== CYB5R2, NADH-cytochrome b5 reductase 2, Gallus gallus [Q5ZHX7] ==

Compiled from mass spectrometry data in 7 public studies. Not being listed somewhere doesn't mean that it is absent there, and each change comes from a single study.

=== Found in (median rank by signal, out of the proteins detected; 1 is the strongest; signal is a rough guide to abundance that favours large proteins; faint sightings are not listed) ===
liver — #490 of 5300 (1 study)
chondrogenic micromass culture — #1900 of 5900 (1 study)
DT40 cells — #1900 of 5100 (2 studies)
bursa of Fabricius (Gallus gallus with Reticuloendotheliosis virus) — #2000 of 5600 (1 study)
brain — #2700 of 6300 (1 study)

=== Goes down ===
day 15 vs day 1 of chondrogenic culture [chondrogenic micromass cultures from chicken embryonic limb bud chondroprogenitor cells]: 1.7x (n=3)
day 6 vs day 1 of chondrogenic culture [chondrogenic micromass cultures from chicken embryonic limb bud chondroprogenitor cells]: 1.5x (n=3)

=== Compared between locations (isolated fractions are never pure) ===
migrasomes (collagen) vs cell body [Gallus gallus embryo cells]: 2.7x higher (n=3)